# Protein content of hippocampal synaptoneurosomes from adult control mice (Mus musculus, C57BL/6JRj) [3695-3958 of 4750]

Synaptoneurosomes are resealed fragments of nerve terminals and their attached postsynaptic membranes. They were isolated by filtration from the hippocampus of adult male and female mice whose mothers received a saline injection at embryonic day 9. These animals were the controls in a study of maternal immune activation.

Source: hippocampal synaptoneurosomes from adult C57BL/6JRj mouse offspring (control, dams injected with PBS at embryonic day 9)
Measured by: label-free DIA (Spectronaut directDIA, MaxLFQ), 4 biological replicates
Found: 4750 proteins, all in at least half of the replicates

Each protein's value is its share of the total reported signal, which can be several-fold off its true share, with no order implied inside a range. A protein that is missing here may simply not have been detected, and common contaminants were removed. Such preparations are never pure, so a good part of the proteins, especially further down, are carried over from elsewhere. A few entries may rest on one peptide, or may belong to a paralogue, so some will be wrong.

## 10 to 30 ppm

| gene | protein id | protein name |
| --- | --- | --- |
| Aatk | Q80YE4 | Serine/threonine-protein kinase LMTK1 |
| Abcb6 | Q9DC29 | ATP-binding cassette sub-family B member 6 |
| Abhd4 | Q8VD66 | (Lyso)-N-acylphosphatidylethanolamine lipase |
| Abracl | Q4KML4 | Costars family protein ABRACL |
| Abraxas2 | Q3TCJ1 | BRISC complex subunit Abraxas 2 |
| Actr5 | Q80US4 | Actin-related protein 5 |
| Adra2a | Q01338 | Alpha-2A adrenergic receptor |
| Aldh3a1 | P47739 | Aldehyde dehydrogenase, dimeric NADP-preferring |
| Als2 | Q920R0 | Alsin |
| Ankfy1 | Q810B6 | Rabankyrin-5 |
| Ankib1 | Q6ZPS6 | Ankyrin repeat and IBR domain-containing protein 1 |
| Antkmt | Q501J2 | Adenine nucleotide translocase lysine N-methyltransferase |
| Apbb1ip | Q8R5A3 | Amyloid beta A4 precursor protein-binding family B member 1-interacting protein |
| Apoa1 | Q00623 | Apolipoprotein A-I |
| Arc | Q9WV31 | Activity-regulated cytoskeleton-associated protein |
| Arhgap5 | P97393 | Rho GTPase-activating protein 5 |
| Asns | Q61024 | Asparagine synthetase [glutamine-hydrolyzing] |
| Atl3 | Q91YH5 | Atlastin-3 |
| Atp23 | Q9CWQ3 | Mitochondrial inner membrane protease ATP23 homolog |
| Atp9b | P98195 | Probable phospholipid-transporting ATPase IIB |
| Bag3 | Q9JLV1 | BAG family molecular chaperone regulator 3 |
| Blvrb | Q923D2 | Flavin reductase (NADPH) |
| Bmerb1 | Q8R1Y2 | bMERB domain-containing protein 1 |
| Bnip3l | Q9Z2F7 | BCL2/adenovirus E1B 19 kDa protein-interacting protein 3-like |
| Bola2 | Q8BGS2 | BolA-like protein 2 |
| Bri3 | P28662 | Membrane protein BRI3 |
| Ca14 | Q9WVT6 | Carbonic anhydrase 14 |
| Cacng7 | P62956 | Voltage-dependent calcium channel gamma-7 subunit |
| Cadps2 | Q8BYR5 | Calcium-dependent secretion activator 2 |
| Camk2n1 | Q6QWF9 | Calcium/calmodulin-dependent protein kinase II inhibitor 1 |
| Ccar2 | Q8VDP4 | Cell cycle and apoptosis regulator protein 2 |
| Ccdc22 | Q9JIG7 | Coiled-coil domain-containing protein 22 |
| Ccz1 | Q8C1Y8 | Vacuolar fusion protein CCZ1 homolog |
| Cemip2 | Q5FWI3 | Cell surface hyaluronidase |
| Cers1 | P27545 | Ceramide synthase 1 |
| Chkb | O55229 | Choline/ethanolamine kinase |
| Chmp7 | Q8R1T1 | Charged multivesicular body protein 7 |
| Ciapin1 | Q8WTY4 | Anamorsin |
| Cldn1 | O88551 | Claudin-1 |
| Cldnd1 | Q9CQX5 | Claudin domain-containing protein 1 |
| Clic6 | Q8BHB9 | Chloride intracellular channel protein 6 |
| Cmbl | Q8R1G2 | Carboxymethylenebutenolidase homolog |
| Cnbp | P53996 | CCHC-type zinc finger nucleic acid binding protein |
| Cpne1 | Q8C166 | Copine-1 |
| Cpne9 | Q1RLL3 | Copine-9 |
| Cracd | Q5PR69 | Capping protein-inhibiting regulator of actin dynamics |
| Crls1 | Q80ZM8 | Cardiolipin synthase (CMP-forming) |
| Cryl1 | Q99KP3 | Lambda-crystallin homolog |
| Cyb5d2 | Q5SSH8 | Neuferricin |
| Dcaf8 | Q8N7N5 | DDB1- and CUL4-associated factor 8 |
| Ddi2 | A2ADY9 | Protein DDI1 homolog 2 |
| Dgat1 | Q9Z2A7 | Diacylglycerol O-acyltransferase 1 |
| Dhrs13 | Q5SS80 | Dehydrogenase/reductase SDR family member 13 |
| Dhx57 | Q6P5D3 | Putative ATP-dependent RNA helicase DHX57 |
| Diras1 | Q91Z61 | GTP-binding protein Di-Ras1 |
| Dmxl1 | Q6PNC0 | DmX-like protein 1 |
| Dnajc7 | Q9QYI3 | DnaJ homolog subfamily C member 7 |
| Dtx3 | Q80V91 | Probable E3 ubiquitin-protein ligase DTX3 |
| Edc3 | Q8K2D3 | Enhancer of mRNA-decapping protein 3 |
| Eif2b5 | Q8CHW4 | Translation initiation factor eIF2B subunit epsilon |
| Eif5b | Q05D44 | Eukaryotic translation initiation factor 5B |
| Enpp2 | Q9R1E6 | Autotaxin |
| Eps15 | P42567 | Epidermal growth factor receptor substrate 15 |
| Erap1 | Q9EQH2 | Endoplasmic reticulum aminopeptidase 1 |
| Ergic3 | Q9CQE7 | Endoplasmic reticulum-Golgi intermediate compartment protein 3 |
| Erlin1 | Q91X78 | Erlin-1 |
| Esyt1 | Q3U7R1 | Extended synaptotagmin-1 |
| Exoc6 | Q8R313 | Exocyst complex component 6 |
| Fam114a2 | Q8VE88 | Protein FAM114A2 |
| Fam13c | Q9DBR2 | Protein FAM13C |
| Fam210b | Q9D8B6 | Protein FAM210B, mitochondrial |
| Fam234a | Q8C0Z1 | Protein FAM234A |
| Fgfr1op2 | Q9CRA9 | FGFR1 oncogene partner 2 homolog |
| Fkbp15 | Q6P9Q6 | FK506-binding protein 15 |
| Fkbp3 | Q62446 | Peptidyl-prolyl cis-trans isomerase FKBP3 |
| Flrt2 | Q8BLU0 | Leucine-rich repeat transmembrane protein FLRT2 |
| Flrt3 | Q8BGT1 | Leucine-rich repeat transmembrane protein FLRT3 |
| Fn3k | Q9ER35 | Fructosamine-3-kinase |
| Fn3krp | Q8K274 | Ketosamine-3-kinase |
| Fnbp1l | Q8K012 | Formin-binding protein 1-like |
| Galnt16 | Q9JJ61 | Polypeptide N-acetylgalactosaminyltransferase 16 |
| Galnt2 | Q6PB93 | Polypeptide N-acetylgalactosaminyltransferase 2 |
| Gas2l1 | Q8JZP9 | GAS2-like protein 1 |
| Gclm | O09172 | Glutamate--cysteine ligase regulatory subunit |
| Gjc3 | Q921C1 | Gap junction gamma-3 protein |
| Gmppa | Q922H4 | Mannose-1-phosphate guanylyltransferase regulatory subunit alpha |
| Gng5 | Q80SZ7 | Guanine nucleotide-binding protein G(I)/G(S)/G(O) subunit gamma-5 |
| Gosr2 | O35166 | Golgi SNAP receptor complex member 2 |
| Gpt | Q8QZR5 | Alanine aminotransferase 1 |
| Gpt2 | Q8BGT5 | Alanine aminotransferase 2 |
| Grik2 | P39087 | Glutamate receptor ionotropic, kainate 2 |
| Gss | P51855 | Glutathione synthetase |
| Hap1 | O35668 | Huntingtin-associated protein 1 |
| Hcn4 | O70507 | Potassium/sodium hyperpolarization-activated cyclic nucleotide-gated channel 4 |
| Hdhd3 | Q9CYW4 | Haloacid dehalogenase-like hydrolase domain-containing protein 3 |
| Heatr5b | Q8C547 | HEAT repeat-containing protein 5B |
| Hnrnph2 | P70333 | Heterogeneous nuclear ribonucleoprotein H2 |
| Hrh1 | P70174 | Histamine H1 receptor |
| Hscb | Q8K3A0 | Iron-sulfur cluster co-chaperone protein HscB |
| Iap | P03975 | IgE-binding protein |
| Ilk | O55222 | Scaffold protein ILK |
| Inpp5f | Q8CDA1 | Phosphatidylinositide phosphatase SAC2 |
| Ipcef1 | Q5DU31 | Interactor protein for cytohesin exchange factors 1 |
| Itch | Q8C863 | E3 ubiquitin-protein ligase Itchy |
| Itih3 | Q61704 | Inter-alpha-trypsin inhibitor heavy chain H3 |
| Jtb | O88824 | Protein JTB |
| Kcmf1 | Q80UY2 | E3 ubiquitin-protein ligase KCMF1 |
| Kcnab3 | P97382 | Voltage-gated potassium channel subunit beta-3 |
| Kcnb2 | A6H8H5 | Potassium voltage-gated channel subfamily B member 2 |
| Kcnh1 | Q60603 | Voltage-gated delayed rectifier potassium channel KCNH1 |
| Kcnt1 | Q6ZPR4 | Potassium channel subfamily T member 1 |
| Kdelr1 | Q99JH8 | ER lumen protein-retaining receptor 1 |
| Klhdc7a | A2APT9 | Kelch domain-containing protein 7A |
| Lamb2 | Q61292 | Laminin subunit beta-2 |
| Lgi4 | Q8K1S1 | Leucine-rich repeat LGI family member 4 |
| Lmnb1 | P14733 | Lamin-B1 |
| Lrrc40 | Q9CRC8 | Leucine-rich repeat-containing protein 40 |
| Lrtm2 | Q8BGX3 | Leucine-rich repeat and transmembrane domain-containing protein 2 |
| Lsm2 | O35900 | U6 snRNA-associated Sm-like protein LSm2 |
| Ly6g6e | Q8K1T6 | Lymphocyte antigen 6G6e |
| Lyrm7 | Q9DA03 | Complex III assembly factor LYRM7 |
| Lysmd1 | Q9D0E3 | LysM and putative peptidoglycan-binding domain-containing protein 1 |
| Lztfl1 | Q9JHQ5 | Leucine zipper transcription factor-like protein 1 |
| Mast3 | Q3U214 | Microtubule-associated serine/threonine-protein kinase 3 |
| Matr3 | Q8K310 | Matrin-3 |
| Mavs | Q8VCF0 | Mitochondrial antiviral-signaling protein |
| Mob1b | Q8BPB0 | MOB kinase activator 1B |
| Mocs3 | A2BDX3 | Adenylyltransferase and sulfurtransferase MOCS3 |
| Mon2 | Q80TL7 | Protein MON2 homolog |
| Mrpl47 | Q8K2Y7 | Large ribosomal subunit protein uL29m |
| Mtmr9 | Q9Z2D0 | Myotubularin-related protein 9 |
| Myo9a | Q8C170 | Unconventional myosin-IXa |
| N4bp3 | Q8C7U1 | NEDD4-binding protein 3 |
| Nacad | Q5SWP3 | NAC-alpha domain-containing protein 1 |
| Nampt | Q99KQ4 | Nicotinamide phosphoribosyltransferase |
| Ndufaf6 | A2AIL4 | NADH dehydrogenase (ubiquinone) complex I, assembly factor 6 |
| Ndufaf7 | Q9CWG8 | Protein arginine methyltransferase NDUFAF7, mitochondrial |
| Neto1 | Q8R4I7 | Neuropilin and tolloid-like protein 1 |
| Nme1 | P15532 | Nucleoside diphosphate kinase A |
| Nsg2 | P47759 | Neuronal vesicle trafficking-associated protein 2 |
| Nucb2 | P81117 | Nucleobindin-2 |
| Os9 | Q8K2C7 | Protein OS-9 |
| Osbp2 | Q5QNQ6 | Oxysterol-binding protein 2 |
| Otud7a | Q8R554 | OTU domain-containing protein 7A |
| P33monox | Q9DBN4 | Putative monooxygenase p33MONOX |
| Padi2 | Q08642 | Protein-arginine deiminase type-2 |
| Pank4 | Q80YV4 | 4'-phosphopantetheine phosphatase |
| Pcbp2 | Q61990 | Poly(rC)-binding protein 2 |
| Pcyt2 | Q922E4 | Ethanolamine-phosphate cytidylyltransferase |
| Pde4a | O89084 | 3',5'-cyclic-AMP phosphodiesterase 4A |
| Phlda3 | Q9WV95 | Pleckstrin homology-like domain family A member 3 |
| Pikfyve | Q9Z1T6 | 1-phosphatidylinositol 3-phosphate 5-kinase |
| Pja1 | O55176 | E3 ubiquitin-protein ligase Praja-1 |
| Pmch | P56942 | Pro-MCH |
| Pnp | P23492 | Purine nucleoside phosphorylase |
| Pnpla6 | Q3TRM4 | Patatin-like phospholipase domain-containing protein 6 |
| Podxl2 | Q8CAE9 | Podocalyxin-like protein 2 |
| Ppox | P51175 | Protoporphyrinogen oxidase |
| Ppp1r13b | Q62415 | Apoptosis-stimulating of p53 protein 1 |
| Ppp3cc | P48455 | Serine/threonine-protein phosphatase 2B catalytic subunit gamma isoform |
| Prkab2 | Q6PAM0 | 5'-AMP-activated protein kinase subunit beta-2 |
| Psmb3 | Q9R1P1 | Proteasome subunit beta type-3 |
| Psph | Q99LS3 | Phosphoserine phosphatase |
| Ptdss1 | Q99LH2 | Phosphatidylserine synthase 1 |
| Ptdss2 | Q9Z1X2 | Phosphatidylserine synthase 2 |
| Pten | O08586 | Phosphatidylinositol 3,4,5-trisphosphate 3-phosphatase and dual-specificity protein phosphatase PTEN |
| Ptp4a2 | O70274 | Protein tyrosine phosphatase type IVA 2 |
| Ptpn1 | P35821 | Tyrosine-protein phosphatase non-receptor type 1 |
| Ptprm | P28828 | Receptor-type tyrosine-protein phosphatase mu |
| Pycr3 | Q9DCC4 | Pyrroline-5-carboxylate reductase 3 |
| Q3UE31 | Q3UE31 | Uncharacterized protein KIAA0930 homolog |
| Rab9b | Q8BHH2 | Ras-related protein Rab-9B |
| Rad23a | P54726 | UV excision repair protein RAD23 homolog A |
| Rap2c | Q8BU31 | Ras-related protein Rap-2c |
| Rbbp4 | Q60972 | Histone-binding protein RBBP4 |
| Rbfox3 | Q8BIF2 | RNA binding protein fox-1 homolog 3 |
| Rbm39 | Q8VH51 | RNA-binding protein 39 |
| Rbms3/Rbms1 | Q8BWL5 | RNA-binding motif, single-stranded-interacting protein 3 |
| Rgs17 | Q9QZB0 | Regulator of G-protein signaling 17 |
| Ric3 | Q8BPM6 | Protein RIC-3 |
| Rimoc1 | Q8BR90 | RAB7A-interacting MON1-CCZ1 complex subunit 1 |
| Rnf13 | O54965 | E3 ubiquitin-protein ligase RNF13 |
| Rtn4r | Q99PI8 | Reticulon-4 receptor |
| S100b | P50114 | Protein S100-B |
| Sae1 | Q9R1T2 | SUMO-activating enzyme subunit 1 |
| Scyl2 | Q8CFE4 | SCY1-like protein 2 |
| Sec16a | E9QAT4 | Protein transport protein Sec16A |
| Selenof | Q9ERR7 | Selenoprotein F |
| Serinc3 | Q9QZI9 | Serine incorporator 3 |
| Setx | A2AKX3 | Probable helicase senataxin |
| Sgsm2 | Q80U12 | Small G protein signaling modulator 2 |
| Sh3bgrl | Q9JJU8 | Adapter Sh3bgrl |
| Sh3bgrl2 | Q8BG73 | SH3 domain-binding glutamic acid-rich-like protein 2 |
| Shisal1 | Q0VBP7 | Protein shisa-like-1 |
| Slc10a4 | Q3UEZ8 | Sodium/bile acid cotransporter 4 |
| Slc15a2 | Q9ES07 | Solute carrier family 15 member 2 |
| Slc18a2 | Q8BRU6 | Synaptic vesicular amine transporter |
| Slc1a1 | P51906 | Excitatory amino acid transporter 3 |
| Slc1a7 | Q8JZR4 | Excitatory amino acid transporter 5 |
| Slc20a2 | Q80UP8 | Sodium-dependent phosphate transporter 2 |
| Slc25a15 | Q9WVD5 | Mitochondrial ornithine transporter 1 |
| Slc25a19 | Q9DAM5 | Mitochondrial thiamine pyrophosphate carrier |
| Slc25a32 | Q8BMG8 | Solute carrier family 25 member 32 |
| Slc25a35 | Q5SWT3 | Solute carrier family 25 member 35 |
| Slc35g2 | D3YVE8 | Solute carrier family 35 member G2 |
| Slc7a1 | Q09143 | High affinity cationic amino acid transporter 1 |
| Smad2 | Q62432 | Mothers against decapentaplegic homolog 2 |
| Smpd1 | Q04519 | Sphingomyelin phosphodiesterase |
| Smpdl3b | P58242 | Acid sphingomyelinase-like phosphodiesterase 3b |
| Smyd3 | Q9CWR2 | Histone-lysine N-methyltransferase SMYD3 |
| Sntb1 | Q99L88 | Beta-1-syntrophin |
| Soat1 | Q61263 | Sterol O-acyltransferase 1 |
| Spire1 | Q52KF3 | Protein spire homolog 1 |
| Spock3 | Q8BKV0 | Testican-3 |
| Ssb | P32067 | Lupus La protein homolog |
| Sst | P60041 | Somatostatin |
| Stk32c | Q8QZV4 | Serine/threonine-protein kinase 32C |
| Stom | P54116 | Stomatin |
| Synrg | Q5SV85 | Synergin gamma |
| Sypl1 | O09117 | Synaptophysin-like protein 1 |
| Tab1 | Q8CF89 | TGF-beta-activated kinase 1 and MAP3K7-binding protein 1 |
| Tbc1d17 | Q8BYH7 | TBC1 domain family member 17 |
| Tbck | Q8BM85 | TBC domain-containing protein kinase-like protein |
| TCAIM | Q66JZ4 | T-cell activation inhibitor, mitochondrial |
| Tdrd3 | Q91W18 | Tudor domain-containing protein 3 |
| Tgoln1 | Q62313 | Trans-Golgi network integral membrane protein 1 |
| Tlcd4 | Q8CGF5 | TLC domain-containing protein 4 |
| Tm2d2 | Q8R0I4 | TM2 domain-containing protein 2 |
| Tmcc2 | Q80W04 | Transmembrane and coiled-coil domains protein 2 |
| Tmem132e | Q6IEE6 | Transmembrane protein 132E |
| Tmem165 | P52875 | Putative divalent cation/proton antiporter TMEM165 |
| Tmem62 | Q8BXJ9 | Transmembrane protein 62 |
| Tnpo1 | Q8BFY9 | Transportin-1 |
| Trabd | Q99JY4 | TraB domain-containing protein |
| Trappc13 | Q3TIR1 | Trafficking protein particle complex subunit 13 |
| Tspan3 | Q9QY33 | Tetraspanin-3 |
| Tspan31 | Q9CQ88 | Tetraspanin-31 |
| Ttbk1 | Q6PCN3 | Tau-tubulin kinase 1 |
| Ttc9c | Q810A3 | Tetratricopeptide repeat protein 9C |
| Ttyh2 | Q3TH73 | Protein tweety homolog 2 |
| Tubal3 | Q3UX10 | Tubulin alpha chain-like 3 |
| Tubgcp2 | Q921G8 | Gamma-tubulin complex component 2 |
| Tubgcp3 | P58854 | Gamma-tubulin complex component 3 |
| Txndc15 | Q6P6J9 | Thioredoxin domain-containing protein 15 |
| Txndc9 | Q9CQ79 | Thioredoxin domain-containing protein 9 |
| Ubap2 | Q91VX2 | Ubiquitin-associated protein 2 |
| Ufc1 | Q9CR09 | Ubiquitin-fold modifier-conjugating enzyme 1 |
| Ufsp2 | Q99K23 | Ufm1-specific protease 2 |
| Upf2 | A2AT37 | Regulator of nonsense transcripts 2 |
| Usp19 | Q3UJD6 | Ubiquitin carboxyl-terminal hydrolase 19 |
| Usp4 | P35123 | Ubiquitin carboxyl-terminal hydrolase 4 |
| Vangl2 | Q91ZD4 | Vang-like protein 2 |
| Vezt | Q3ZK22 | Vezatin |
| Vps33a | Q9D2N9 | Vacuolar protein sorting-associated protein 33A |
| Vps33b | P59016 | Vacuolar protein sorting-associated protein 33B |
| Wasf2 | Q8BH43 | Actin-binding protein WASF2 |
| Washc2 | Q6PGL7 | WASH complex subunit 2 |
| Washc4 | Q3UMB9 | WASH complex subunit 4 |
| Wdr41 | Q3UDP0 | WD repeat-containing protein 41 |
| Wdr6 | Q99ME2 | tRNA (34-2'-O)-methyltransferase regulator WDR6 |
| Wdr77 | Q99J09 | Methylosome protein WDR77 |
| Wdr91 | Q7TMQ7 | WD repeat-containing protein 91 |
| Znfx1 | Q8R151 | NFX1-type zinc finger-containing protein 1 |
| Zw10 | O54692 | Centromere/kinetochore protein zw10 homolog |